## A0A287UGR8 (RmlD_sub_bind domain-containing protein) in Hordeum vulgare

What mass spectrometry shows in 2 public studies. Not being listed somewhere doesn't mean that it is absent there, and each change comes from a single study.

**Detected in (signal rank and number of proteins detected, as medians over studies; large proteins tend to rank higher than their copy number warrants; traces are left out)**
* shoot	rank 1100 of 1800 (1 study)
* root	rank 1200 of 1900 (1 study)
* root tip	rank 1700 of 3900 (1 study)

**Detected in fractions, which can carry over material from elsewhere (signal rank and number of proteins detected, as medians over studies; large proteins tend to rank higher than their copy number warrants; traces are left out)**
* root tip, chromosome-depleted fraction	rank 1000 of 4200 (1 study)